== LOC123165292 Stress up-regulated Nod 19 protein, Triticum aestivum ==

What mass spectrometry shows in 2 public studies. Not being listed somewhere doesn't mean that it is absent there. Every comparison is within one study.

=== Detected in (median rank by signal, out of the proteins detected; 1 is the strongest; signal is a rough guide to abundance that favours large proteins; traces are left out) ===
* root	rank 1600 of 6100 (1 study)
* leaf	rank 1500 of 4100 (1 study)

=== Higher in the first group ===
* drought (20% PEG-6000, 8 days) vs control — leaves of hydroponically grown wheat seedlings (cultivar Leningradskaya 6) — 1.4-fold (n=3)